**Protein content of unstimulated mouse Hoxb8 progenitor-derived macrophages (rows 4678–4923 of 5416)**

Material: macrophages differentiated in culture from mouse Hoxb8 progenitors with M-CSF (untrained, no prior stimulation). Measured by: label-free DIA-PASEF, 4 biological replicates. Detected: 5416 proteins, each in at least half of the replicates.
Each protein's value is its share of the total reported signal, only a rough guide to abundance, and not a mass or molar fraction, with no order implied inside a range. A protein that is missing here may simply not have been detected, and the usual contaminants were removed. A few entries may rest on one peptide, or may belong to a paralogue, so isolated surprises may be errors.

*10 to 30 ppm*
  3110082I17Rik
  ATP-binding cassette sub-family C member 5 (Abcc5)
  Lysosomal cobalamin transporter ABCD4 (Abcd4)
  Actin, alpha skeletal muscle (Acta1)
  Actin-related protein 5 (Actr5)
  Actin-related protein 8 (Actr8)
  Ankyrin repeat and IBR domain-containing protein 1 (Ankib1)
  Serine/threonine-protein phosphatase 6 regulatory ankyrin repeat subunit C (Ankrd52)
  Anillin (Anln)
  C->U-editing enzyme APOBEC-1 (Apobec1)
  ADP-ribosylation factor 1 (Arf1)
  Rho GTPase-activating protein 15 (Arhgap15)
  Cysteine protease ATG4C (Atg4c)
  Class E basic helix-loop-helix protein 41 (Bhlhe41)
  Bone morphogenetic protein receptor type-2 (Bmpr2)
  Guanine nucleotide exchange factor C9orf72 homolog (C9orf72)
  Splicing factor Cactin (Cactin)
  Coiled-coil domain-containing protein 91 (Ccdc91)
  Coiled-coil domain-containing protein 92 (Ccdc92)
  C-C motif chemokine 12 (Ccl12)
  CD302 antigen (Cd302)
  T-lymphocyte activation antigen CD86 (Cd86)
  Cyclin-dependent kinase 4 (Cdk4)
  CDK5 regulatory subunit-associated protein 2 (Cdk5rap2)
  Chromodomain Y-like protein (Cdyl)
  Centromere protein Q (Cenpq)
  Centrosomal protein 43 (Cep43)
  Centrin-2 (Cetn2)
  H(+)/Cl(-) exchange transporter 4 (Clcn4)
  C-type lectin domain family 4 member D (Clec4d)
  Carboxymethylenebutenolidase homolog (Cmbl)
  Protein CMSS1 (Cmss1)
  CCR4-NOT transcription complex subunit 4 (Cnot4)
  Consortin (Cnst)
  Collagen alpha-1(VIII) chain (Col8a1)
  CST complex subunit CTC1 (Ctc1)
  Carboxy-terminal domain RNA polymerase II polypeptide A small phosphatase 1 (Ctdsp1)
  CTD small phosphatase-like protein 2 (Ctdspl2)
  Cathepsin F (Ctsf)
  CXXC-type zinc finger protein 1 (Cxxc1)
  Cytochrome b5 reductase 4 (Cyb5r4)
  Ubiquitin carboxyl-terminal hydrolase CYLD (Cyld)
  Disheveled-associated activator of morphogenesis 1 (Daam1)
  Death-associated protein kinase 1 (Dapk1)
  Deoxycytidine kinase (Dck)
  DCN1-like protein 1 (Dcun1d1)
  Protein DDI1 homolog 1 (Ddi1)
  Protein DENND6A (Dennd6a)
  Deoxyhypusine synthase (Dhps)
  Putative ATP-dependent RNA helicase DHX57 (Dhx57)
  ATP synthase subunit s, mitochondrial (Dmac2l)
  Dnah11
  DnaJ homolog subfamily B member 9 (Dnajb9)
  Dedicator of cytokinesis protein 4 (Dock4)
  Protein DOP1B (Dop1b)
  UDP-N-acetylglucosamine--dolichyl-phosphate N-acetylglucosaminephosphotransferase (Dpagt1)
  EEF1A lysine methyltransferase 2 (Eef1akmt2)
  Eukaryotic elongation factor 2 kinase (Eef2k)
  Eukaryotic initiation factor 4A-II (Eif4a2)
  Eukaryotic translation initiation factor 4E transporter (Eif4enif1)
  Transcription elongation factor 1 homolog (Elof1)
  Very long chain fatty acid elongase 1 (Elovl1)
  Elongator complex protein 2 (Elp2)
  Elongator complex protein 4 (Elp4)
  Gamma-enolase (Eno2)
  GTPase Era, mitochondrial (Eral1)
  Transcription factor ETV6 (Etv6)
  Exosome complex exonuclease RRP42 (Exosc7)
  Protein FAM76A (Fam76a)
  Tumor necrosis factor receptor superfamily member 6 (Fas)
  FYVE, RhoGEF and PH domain-containing protein 2 (Fgd2)
  Formin-like protein 2 (Fmnl2)
  Formin-like protein 3 (Fmnl3)
  Fucose mutarotase (Fuom)
  Growth arrest-specific protein 6 (Gas6)
  Vitamin K-dependent gamma-carboxylase (Ggcx)
  Geranylgeranyl pyrophosphate synthase (Ggps1)
  Golgi SNAP receptor complex member 2 (Gosr2)
  G protein-coupled receptor kinase 6 (Grk6)
  Haus6
  HCLS1-associated protein X-1 (Hax1)
  HBS1-like protein (Hbs1l)
  5'-deoxynucleotidase HDDC2 (Hddc2)
  Homer protein homolog 1 (Homer1)
  3 beta-hydroxysteroid dehydrogenase type 7 (Hsd3b7)
  Intercellular adhesion molecule 2 (Icam2)
  Antiviral innate immune response effector IFIT1 (Ifit1)
  Interferon-induced protein with tetratricopeptide repeats 2 (Ifit2)
  DNA-binding protein Ikaros (Ikzf1)
  Inhibitor of growth protein 3 (Ing3)
  Integrator complex subunit 7 (Ints7)
  Importin-13 (Ipo13)
  Interleukin-1 receptor-associated kinase-like 2 (Irak2)
  Interferon regulatory factor 2-binding protein 1 (Irf2bp1)
  Itpkb
  Inositol 1,4,5-trisphosphate-gated calcium channel ITPR3 (Itpr3)
  KAT8 regulatory NSL complex subunit 1 (Kansl1)
  KAT8 regulatory NSL complex subunit 2 (Kansl2)
  Lysine-specific demethylase 5A (Kdm5a)
  Kynurenine--oxoglutarate transaminase 3 (Kyat3)
  Protein lin-37 homolog (Lin37)
  Lethal(2) giant larvae protein homolog 1 (Llgl1)
  Lymphocyte antigen 96 (Ly96)
  Mitogen-activated protein kinase kinase kinase 2 (Map3k2)
  E3 ubiquitin-protein ligase MARCHF5 (Marchf5)
  MAP/microtubule affinity-regulating kinase 3 (Mark3)
  Mediator of RNA polymerase II transcription subunit 13 (Med13)
  Mediator of RNA polymerase II transcription subunit 8 (Med8)
  Mitofusin-2 (Mfn2)
  GATOR2 complex protein MIOS (Mios)
  MIT domain-containing protein 1 (Mitd1)
  Mocs2
  Large ribosomal subunit protein bL28m (Mrpl28)
  Large ribosomal subunit protein mL37 (Mrpl37)
  Large ribosomal subunit protein mL65 (Mrps30)
  Ms4a7
  Bifunctional methylenetetrahydrofolate dehydrogenase/cyclohydrolase 2, mitochondrial (Mthfd2l)
  Mitochondrial translation release factor in rescue (Mtrfr)
  Mitochondrial ubiquitin ligase activator of NFKB 1 (Mul1)
  Myl12a
  Asparaginyl-tRNA synthetase (Nars2)
  Nuclear receptor coactivator 7 (Ncoa7)
  Nuclear receptor corepressor 2 (Ncor2)
  Nuclear envelope integral membrane protein 1 (Nemp1)
  Neurofibromin (Nf1)
  Nkapd1
  Nucleoside diphosphate kinase, mitochondrial (Nme4)
  Nitric oxide synthase-interacting protein (Nosip)
  7-methylguanosine phosphate-specific 5'-nucleotidase (Nt5c3b)
  N-terminal Xaa-Pro-Lys N-methyltransferase 1 (Ntmt1)
  NAD(P)H pyrophosphatase NUDT13, mitochondrial (Nudt13)
  Tudor-interacting repair regulator protein (Nudt16l1)
  2'-5'-oligoadenylate synthase 2 (Oas2)
  P protein (Oca2)
  Metalloendopeptidase OMA1, mitochondrial (Oma1)
  Oxysterol-binding protein-related protein 3 (Osbpl3)
  OTU domain-containing protein 7B (Otud7b)
  Protein mono-ADP-ribosyltransferase PARP10 (Parp10)
  Pcdhga1
  Procollagen C-endopeptidase enhancer 1 (Pcolce)
  High affinity cAMP-specific and IBMX-insensitive 3',5'-cyclic phosphodiesterase 8A (Pde8a)
  Protein PET117 homolog, mitochondrial (Pet117)
  Peroxisomal membrane protein PEX13 (Pex13)
  Pfkfb3
  Phagosome assembly factor 1 (Phaf1)
  PHD finger protein 11A (Phf11a)
  PHD finger protein 20-like protein 1 (Phf20l1)
  Phytanoyl-CoA hydroxylase-interacting protein (Phyhip)
  Paired immunoglobulin-like type 2 receptor alpha (Pilra)
  Cytoplasmic phosphatidylinositol transfer protein 1 (Pitpnc1)
  Probable thioesterase PNKD (Pnkd)
  Patatin-like phospholipase domain-containing protein 2 (Pnpla2)
  Patatin-like phospholipase domain-containing protein 6 (Pnpla6)
  DNA-directed RNA polymerase I subunit RPA49 (Polr1e)
  DNA-directed RNA polymerase I subunit RPA43 (Polr1f)
  Peptidyl-prolyl cis-trans isomerase-like 4 (Ppil4)
  Serine/threonine-protein phosphatase 2B catalytic subunit beta isoform (Ppp3cb)
  Serine/threonine-protein phosphatase 4 regulatory subunit 3A (Ppp4r3a)
  Serine/threonine-protein phosphatase 4 regulatory subunit 3B (Ppp4r3b)
  Prcc
  Prdm2
  Pumilio homolog 1 (Pum1)
  tRNA pseudouridine synthase-like 1 (Pusl1)
  Queuine tRNA-ribosyltransferase catalytic subunit 1 (Qtrt1)
  Ras-related protein Rab-20 (Rab20)
  Ras-associating and dilute domain-containing protein (Radil)
  Ral GTPase-activating protein subunit alpha-2 (Ralgapa2)
  RanBP-type and C3HC4-type zinc finger-containing protein 1 (Rbck1)
  RING finger and CHY zinc finger domain-containing protein 1 (Rchy1)
  Arginine-glutamic acid dipeptide repeats protein (Rere)
  Ral guanine nucleotide dissociation stimulator-like 2 (Rgl2)
  RAD50-interacting protein 1 (Rint1)
  Required for meiotic nuclear division protein 1 homolog (Rmnd1)
  Ribonuclease H1 (Rnaseh1)
  E3 ubiquitin-protein ligase RNF149 (Rnf149)
  E3 ubiquitin-protein ligase RNF181 (Rnf181)
  mRNA-capping enzyme (Rngtt)
  Ribosome production factor 1 (Rpf1)
  Ribosomal protein S6 kinase beta-2 (Rps6kb2)
  Pseudouridylate synthase RPUSD4, mitochondrial (Rpusd4)
  Lysine-specific demethylase 9 (Rsbn1)
  Probable ribosome biogenesis protein RLP24 (Rsl24d1)
  Lathosterol oxidase (Sc5d)
  Secretory carrier-associated membrane protein 4 (Scamp4)
  Secernin-3 (Scrn3)
  Protein-associating with the carboxyl-terminal domain of ezrin (Scyl3)
  Splicing regulator SDE2 (Sde2)
  Selenoprotein K (Selenok)
  Semaphorin-4D (Sema4d)
  Sentrin-specific protease 1 (Senp1)
  Serine hydrolase-like protein (Serhl)
  Histone-lysine N-methyltransferase SETDB1 (Setdb1)
  Vesicle transport protein SFT2C (Sft2d3)
  SH3 and PX domain-containing protein 2A (Sh3pxd2a)
  SLAM family member 7 (Slamf7)
  SWI/SNF-related matrix-associated actin-dependent regulator of chromatin subfamily D member 1 (Smarcd1)
  Acid sphingomyelinase-like phosphodiesterase 3b (Smpdl3b)
  Sorting nexin-11 (Snx11)
  Spermatogenesis-associated serine-rich protein 2 (Spats2)
  Msx2-interacting protein (Spen)
  Spindlin-1 (Spin1)
  S1 RNA-binding domain-containing protein 1 (Srbd1)
  Serine racemase (Srr)
  Stromal interaction molecule 2 (Stim2)
  Serine/threonine-protein kinase 25 (Stk25)
  Supt3
  TGF-beta-activated kinase 1 and MAP3K7-binding protein 2 (Tab2)
  Transcription initiation factor TFIID subunit 12 (Taf12)
  Taf4
  Transcription initiation factor TFIID subunit 6 (Taf6)
  Trimethylguanosine synthase (Tgs1)
  Transducin-like enhancer protein 3 (Tle3)
  Toll-like receptor 2 (Tlr2)
  Transmembrane 9 superfamily member 1 (Tm9sf1)
  Transmembrane protein 65 (Tmem65)
  Transmembrane protein 87B (Tmem87b)
  Trinucleotide repeat-containing gene 6B protein (Tnrc6b)
  Tensin-1 (Tns1)
  Mitochondrial import receptor subunit TOM6 homolog (Tomm6)
  Two pore calcium channel protein 1 (Tpcn1)
  Tripartite motif-containing protein 16 (Trim16)
  Hamartin (Tsc1)
  TSC22 domain family protein 1 (Tsc22d1)
  Ubiquitin-conjugating enzyme E2 J2 (Ube2j2)
  E3 ubiquitin-protein ligase UBR2 (Ubr2)
  Ubiquinol-cytochrome c reductase complex assembly factor 1 (Uqcc1)
  Uroporphyrinogen decarboxylase (Urod)
  Ubiquitin carboxyl-terminal hydrolase 33 (Usp33)
  U3 small nucleolar RNA-associated protein 6 homolog (Utp6)
  V-set and immunoglobulin domain-containing protein 10-like (Vsig10l)
  WD repeat-containing protein 55 (Wdr55)
  WD repeat-containing protein 70 (Wdr70)
  Protein wntless homolog (Wls)
  NEDD4-like E3 ubiquitin-protein ligase WWP2 (Wwp2)
  DNA repair protein complementing XP-C cells homolog (Xpc)
  Xylosyltransferase 2 (Xylt2)
  Protein YIPF3 (Yipf3)
  Zinc finger CCHC domain-containing protein 2 (Zcchc2)
  Palmitoyltransferase ZDHHC5 (Zdhhc5)
  Palmitoyltransferase ZDHHC6 (Zdhhc6)
  AN1-type zinc finger protein 1 (Zfand1)
  Zinc finger MYM-type protein 4 (Zmym4)
  Zinc finger protein 592 (Znf592)
  E3 ubiquitin-protein ligase ZNF598 (Znf598)
  Zinc finger protein 668 (Znf668)
  Zinc finger protein 787 (Znf787)